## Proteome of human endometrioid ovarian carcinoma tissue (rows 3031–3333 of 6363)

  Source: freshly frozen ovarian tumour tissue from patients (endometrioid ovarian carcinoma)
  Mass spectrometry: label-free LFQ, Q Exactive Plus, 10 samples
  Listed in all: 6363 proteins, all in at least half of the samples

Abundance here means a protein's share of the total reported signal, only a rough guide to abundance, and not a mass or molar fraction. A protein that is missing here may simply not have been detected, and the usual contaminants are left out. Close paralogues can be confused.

| rank | gene | amount (ppm) | seen in |
| --- | --- | --- | --- |
| 3031 | CPQ | 20 | 10/10 |
| 3032 | PLCB4 | 20 | 10/10 |
| 3033 | TXN2 | 20 | 10/10 |
| 3034 | GTF2F2 | 20 | 10/10 |
| 3035 | QRICH1 | 20 | 10/10 |
| 3036 | AKT3 | 20 | 9/10 |
| 3037 | GALNT1 | 20 | 10/10 |
| 3038 | NARS2 | 20 | 10/10 |
| 3039 | PPP4R3A | 20 | 10/10 |
| 3040 | DLGAP4 | 20 | 10/10 |
| 3041 | IL16 | 20 | 10/10 |
| 3042 | MICOS10 | 20 | 10/10 |
| 3043 | METTL13 | 20 | 10/10 |
| 3044 | DHCR7 | 19 | 10/10 |
| 3045 | LSM14A | 19 | 10/10 |
| 3046 | OCRL | 19 | 10/10 |
| 3047 | GAS2L2 | 19 | 10/10 |
| 3048 | CHMP1A | 19 | 10/10 |
| 3049 | ATP5PF | 19 | 9/10 |
| 3050 | ZC3HAV1L | 19 | 10/10 |
| 3051 | BRD4 | 19 | 10/10 |
| 3052 | IGF2BP2 | 19 | 6/10 |
| 3053 | NUB1 | 19 | 10/10 |
| 3054 | HAT1 | 19 | 10/10 |
| 3055 | ITPR1 | 19 | 10/10 |
| 3056 | TPSAB1/TPSB2 | 19 | 9/10 |
| 3057 | COMMD3 | 19 | 10/10 |
| 3058 | KDM3B | 19 | 10/10 |
| 3059 | SNX18 | 19 | 10/10 |
| 3060 | SLC35B2 | 19 | 10/10 |
| 3061 | MFF | 19 | 10/10 |
| 3062 | KLC4 | 19 | 10/10 |
| 3063 | ELP3 | 19 | 10/10 |
| 3064 | GAPVD1 | 19 | 10/10 |
| 3065 | PANK4 | 19 | 10/10 |
| 3066 | GGT5 | 19 | 10/10 |
| 3067 | SPG21 | 19 | 10/10 |
| 3068 | TBC1D2 | 19 | 9/10 |
| 3069 | IFT27 | 19 | 10/10 |
| 3070 | PHF6 | 19 | 10/10 |
| 3071 | AASDHPPT | 19 | 10/10 |
| 3072 | TRIOBP | 19 | 10/10 |
| 3073 | MRPL44 | 19 | 10/10 |
| 3074 | VPS53 | 19 | 10/10 |
| 3075 | CNOT9 | 19 | 10/10 |
| 3076 | PES1 | 19 | 10/10 |
| 3077 | UBFD1 | 19 | 10/10 |
| 3078 | RAD23A | 19 | 10/10 |
| 3079 | ERI3 | 19 | 10/10 |
| 3080 | MT-ND5 | 19 | 10/10 |
| 3081 | ADGRE5 | 19 | 10/10 |
| 3082 | EPM2AIP1 | 19 | 10/10 |
| 3083 | LRRC40 | 19 | 10/10 |
| 3084 | MRPL24 | 19 | 10/10 |
| 3085 | KYAT3 | 19 | 9/10 |
| 3086 | TSPAN8 | 19 | 10/10 |
| 3087 | ADGRA2 | 19 | 9/10 |
| 3088 | AP1S1 | 19 | 10/10 |
| 3089 | HDDC2 | 19 | 10/10 |
| 3090 | ALG1 | 19 | 10/10 |
| 3091 | ZC3H14 | 19 | 10/10 |
| 3092 | COX7A2L | 19 | 10/10 |
| 3093 | WDR75 | 19 | 10/10 |
| 3094 | CD46 | 19 | 10/10 |
| 3095 | PLEK | 19 | 10/10 |
| 3096 | ACSS2 | 19 | 10/10 |
| 3097 | BOP1 | 19 | 10/10 |
| 3098 | ACAP2 | 19 | 10/10 |
| 3099 | FCHO2 | 19 | 10/10 |
| 3100 | RDH10 | 19 | 9/10 |
| 3101 | CYBA | 19 | 10/10 |
| 3102 | NCK1 | 19 | 10/10 |
| 3103 | COG6 | 19 | 10/10 |
| 3104 | PPP4C | 19 | 10/10 |
| 3105 | TCEAL4 | 19 | 10/10 |
| 3106 | SPTA1 | 19 | 10/10 |
| 3107 | NMNAT1 | 19 | 9/10 |
| 3108 | TTC1 | 19 | 10/10 |
| 3109 | LSS | 19 | 10/10 |
| 3110 | SEC24B | 19 | 10/10 |
| 3111 | SBSPON | 19 | 9/10 |
| 3112 | ABRAXAS2 | 19 | 10/10 |
| 3113 | COX20 | 19 | 10/10 |
| 3114 | PPIE | 19 | 10/10 |
| 3115 | TBL3 | 19 | 10/10 |
| 3116 | ELOVL1 | 19 | 10/10 |
| 3117 | HSD11B2 | 19 | 10/10 |
| 3118 | ACTR10 | 19 | 10/10 |
| 3119 | ARSA | 19 | 10/10 |
| 3120 | FYCO1 | 18 | 10/10 |
| 3121 | PHIP | 18 | 10/10 |
| 3122 | DYSF | 18 | 10/10 |
| 3123 | EIPR1 | 18 | 10/10 |
| 3124 | RAP1A | 18 | 10/10 |
| 3125 | MINPP1 | 18 | 10/10 |
| 3126 | PRKAR2B | 18 | 10/10 |
| 3127 | HSDL1 | 18 | 10/10 |
| 3128 | USP33 | 18 | 6/10 |
| 3129 | CPNE2 | 18 | 9/10 |
| 3130 | MYEF2 | 18 | 10/10 |
| 3131 | PTPRK | 18 | 10/10 |
| 3132 | CANT1 | 18 | 9/10 |
| 3133 | NEK7 | 18 | 10/10 |
| 3134 | TMCO1 | 18 | 10/10 |
| 3135 | LNPK | 18 | 10/10 |
| 3136 | GGA1 | 18 | 10/10 |
| 3137 | OPTN | 18 | 10/10 |
| 3138 | EIF4G3 | 18 | 10/10 |
| 3139 | SCYL2 | 18 | 10/10 |
| 3140 | HTRA1 | 18 | 10/10 |
| 3141 | ATL2 | 18 | 10/10 |
| 3142 | BRK1 | 18 | 10/10 |
| 3143 | GNPDA2 | 18 | 10/10 |
| 3144 | TRIM33 | 18 | 10/10 |
| 3145 | PLXNA2 | 18 | 9/10 |
| 3146 | EXOSC10 | 18 | 10/10 |
| 3147 | RELCH | 18 | 10/10 |
| 3148 | RBM12B | 18 | 10/10 |
| 3149 | GTF3C1 | 18 | 10/10 |
| 3150 | SLC30A7 | 18 | 10/10 |
| 3151 | DHTKD1 | 18 | 10/10 |
| 3152 | FAM98A | 18 | 10/10 |
| 3153 | POLR1C | 18 | 10/10 |
| 3154 | PPP4R2 | 18 | 10/10 |
| 3155 | PPAT | 18 | 10/10 |
| 3156 | FGL2 | 18 | 10/10 |
| 3157 | DYNLT3 | 18 | 10/10 |
| 3158 | STK10 | 18 | 10/10 |
| 3159 | ELMO1 | 18 | 10/10 |
| 3160 | NUDCD3 | 18 | 10/10 |
| 3161 | NEMF | 18 | 10/10 |
| 3162 | CIB1 | 18 | 10/10 |
| 3163 | RAB5A | 18 | 9/10 |
| 3164 | FAM91A1 | 18 | 10/10 |
| 3165 | MCM2 | 18 | 10/10 |
| 3166 | UBQLN4 | 18 | 10/10 |
| 3167 | MRPS31 | 18 | 10/10 |
| 3168 | SLC35F6 | 18 | 10/10 |
| 3169 | LY96 | 18 | 6/10 |
| 3170 | CYP51A1 | 18 | 10/10 |
| 3171 | TMEM192 | 18 | 10/10 |
| 3172 | WDR36 | 18 | 10/10 |
| 3173 | GALNT6 | 18 | 10/10 |
| 3174 | NAGA | 18 | 10/10 |
| 3175 | CLPP | 18 | 10/10 |
| 3176 | PSMG1 | 18 | 10/10 |
| 3177 | DIP2B | 18 | 10/10 |
| 3178 | IGLV1-51 | 18 | 9/10 |
| 3179 | MAPK13 | 18 | 10/10 |
| 3180 | DPYD | 18 | 10/10 |
| 3181 | PTP4A2 | 18 | 10/10 |
| 3182 | FOLR1 | 18 | 8/10 |
| 3183 | NDUFB3 | 18 | 10/10 |
| 3184 | DPP4 | 18 | 10/10 |
| 3185 | NDUFB8 | 18 | 10/10 |
| 3186 | NUBP1 | 18 | 10/10 |
| 3187 | HMCN1 | 18 | 10/10 |
| 3188 | NDRG3 | 18 | 10/10 |
| 3189 | NXN | 18 | 10/10 |
| 3190 | GTF3C4 | 18 | 10/10 |
| 3191 | ERBIN | 18 | 10/10 |
| 3192 | PEX11B | 18 | 10/10 |
| 3193 | VIRMA | 18 | 10/10 |
| 3194 | ICAM1 | 18 | 10/10 |
| 3195 | COL16A1 | 18 | 10/10 |
| 3196 | SMAP | 17 | 10/10 |
| 3197 | SRPK2 | 17 | 10/10 |
| 3198 | HLA-DPB1 | 17 | 9/10 |
| 3199 | EPB41L3 | 17 | 9/10 |
| 3200 | PRP4K | 17 | 10/10 |
| 3201 | VAMP7 | 17 | 10/10 |
| 3202 | ACSF3 | 17 | 10/10 |
| 3203 | NDUFB7 | 17 | 10/10 |
| 3204 | IGHV3-20 | 17 | 10/10 |
| 3205 | SF3B4 | 17 | 10/10 |
| 3206 | BMS1 | 17 | 10/10 |
| 3207 | CHPF | 17 | 10/10 |
| 3208 | LMAN2L | 17 | 10/10 |
| 3209 | TXLNA | 17 | 10/10 |
| 3210 | PTRH2 | 17 | 10/10 |
| 3211 | ENTPD1 | 17 | 10/10 |
| 3212 | C11orf68 | 17 | 10/10 |
| 3213 | SORBS3 | 17 | 10/10 |
| 3214 | RAB23 | 17 | 10/10 |
| 3215 | MOB4 | 17 | 10/10 |
| 3216 | ACSL6 | 17 | 8/10 |
| 3217 | TACC1 | 17 | 10/10 |
| 3218 | ABAT | 17 | 10/10 |
| 3219 | FAM114A2 | 17 | 10/10 |
| 3220 | RAB32 | 17 | 10/10 |
| 3221 | PPWD1 | 17 | 10/10 |
| 3222 | COPS7B | 17 | 10/10 |
| 3223 | ATRX | 17 | 10/10 |
| 3224 | WRNIP1 | 17 | 10/10 |
| 3225 | MRPL38 | 17 | 10/10 |
| 3226 | PPIG | 17 | 10/10 |
| 3227 | TBC1D23 | 17 | 10/10 |
| 3228 | MRPL47 | 17 | 10/10 |
| 3229 | GOSR2 | 17 | 10/10 |
| 3230 | PRUNE1 | 17 | 10/10 |
| 3231 | RGS10 | 17 | 10/10 |
| 3232 | GNB4 | 17 | 10/10 |
| 3233 | VPS25 | 17 | 10/10 |
| 3234 | NDUFS7 | 17 | 10/10 |
| 3235 | IWS1 | 17 | 10/10 |
| 3236 | NUDT3 | 17 | 10/10 |
| 3237 | COA6 | 17 | 10/10 |
| 3238 | LSM7 | 17 | 10/10 |
| 3239 | SMPD4 | 17 | 10/10 |
| 3240 | FKBP8 | 17 | 10/10 |
| 3241 | MYCBP | 17 | 10/10 |
| 3242 | DAP | 17 | 10/10 |
| 3243 | RPRD1A | 17 | 10/10 |
| 3244 | RBM22 | 17 | 10/10 |
| 3245 | KPNA2 | 17 | 10/10 |
| 3246 | LAMTOR5 | 17 | 9/10 |
| 3247 | LY75 | 17 | 10/10 |
| 3248 | SH3KBP1 | 17 | 10/10 |
| 3249 | SPATS2L | 17 | 10/10 |
| 3250 | DDX39A | 17 | 10/10 |
| 3251 | CTHRC1 | 17 | 10/10 |
| 3252 | MRPS2 | 17 | 10/10 |
| 3253 | IRGQ | 17 | 10/10 |
| 3254 | FBXO22 | 17 | 10/10 |
| 3255 | PAF1 | 17 | 10/10 |
| 3256 | TBC1D5 | 17 | 10/10 |
| 3257 | PNPLA6 | 17 | 10/10 |
| 3258 | AFAP1L2 | 17 | 10/10 |
| 3259 | SCLY | 17 | 10/10 |
| 3260 | VPS51 | 17 | 10/10 |
| 3261 | AP3S1 | 17 | 10/10 |
| 3262 | FLNC | 17 | 10/10 |
| 3263 | PPP1R21 | 17 | 10/10 |
| 3264 | ERGIC3 | 16 | 9/10 |
| 3265 | TMEM179B | 16 | 9/10 |
| 3266 | CILP | 16 | 10/10 |
| 3267 | GGT1/GGT3P/GGT2P | 16 | 9/10 |
| 3268 | CPXM1 | 16 | 10/10 |
| 3269 | METTL3 | 16 | 10/10 |
| 3270 | PGP | 16 | 10/10 |
| 3271 | CPVL | 16 | 10/10 |
| 3272 | HCCS | 16 | 10/10 |
| 3273 | NDUFAF4 | 16 | 10/10 |
| 3274 | SMARCB1 | 16 | 10/10 |
| 3275 | INTS1 | 16 | 10/10 |
| 3276 | FUCA2 | 16 | 10/10 |
| 3277 | NOC2L | 16 | 10/10 |
| 3278 | BABAM2 | 16 | 10/10 |
| 3279 | PLCB1 | 16 | 10/10 |
| 3280 | OGFR | 16 | 10/10 |
| 3281 | PPP1CC | 16 | 10/10 |
| 3282 | KGD4 | 16 | 10/10 |
| 3283 | ATP6V1F | 16 | 10/10 |
| 3284 | APOBR | 16 | 10/10 |
| 3285 | EPHX2 | 16 | 10/10 |
| 3286 | UBE2D1 | 16 | 8/10 |
| 3287 | XAB2 | 16 | 10/10 |
| 3288 | UBXN7 | 16 | 10/10 |
| 3289 | CD151 | 16 | 10/10 |
| 3290 | SPP1 | 16 | 9/10 |
| 3291 | NMI | 16 | 10/10 |
| 3292 | PIR | 16 | 9/10 |
| 3293 | MAN1B1 | 16 | 10/10 |
| 3294 | MMP14 | 16 | 10/10 |
| 3295 | CBR4 | 16 | 10/10 |
| 3296 | MRPS30 | 16 | 10/10 |
| 3297 | SELENOH | 16 | 10/10 |
| 3298 | ANO10 | 16 | 10/10 |
| 3299 | SH3BP1 | 16 | 10/10 |
| 3300 | BTD | 16 | 10/10 |
| 3301 | NUMB | 16 | 10/10 |
| 3302 | RALB | 16 | 10/10 |
| 3303 | MPC2 | 16 | 10/10 |
| 3304 | TMEM168 | 16 | 7/10 |
| 3305 | SREK1 | 16 | 10/10 |
| 3306 | CLPB | 16 | 10/10 |
| 3307 | RAB22A | 16 | 10/10 |
| 3308 | RBM15 | 16 | 10/10 |
| 3309 | THOC6 | 16 | 10/10 |
| 3310 | MEAK7 | 16 | 10/10 |
| 3311 | NT5C3A | 16 | 10/10 |
| 3312 | DDX54 | 16 | 10/10 |
| 3313 | CEMIP2 | 16 | 10/10 |
| 3314 | LMF2 | 16 | 10/10 |
| 3315 | BPNT2 | 16 | 10/10 |
| 3316 | IVNS1ABP | 16 | 9/10 |
| 3317 | AGO1 | 16 | 10/10 |
| 3318 | RASA1 | 16 | 10/10 |
| 3319 | MAN2C1 | 16 | 9/10 |
| 3320 | SYVN1 | 16 | 10/10 |
| 3321 | GPX8 | 16 | 10/10 |
| 3322 | PBK | 16 | 10/10 |
| 3323 | CTSL | 16 | 10/10 |
| 3324 | STARD10 | 16 | 10/10 |
| 3325 | STX5 | 16 | 10/10 |
| 3326 | WWP2 | 16 | 10/10 |
| 3327 | CLPTM1 | 16 | 10/10 |
| 3328 | PQBP1 | 16 | 10/10 |
| 3329 | MLYCD | 16 | 10/10 |
| 3330 | PHKA1 | 16 | 10/10 |
| 3331 | APPL2 | 16 | 10/10 |
| 3332 | NUDT4 | 16 | 10/10 |
| 3333 | PPP2R5A | 16 | 10/10 |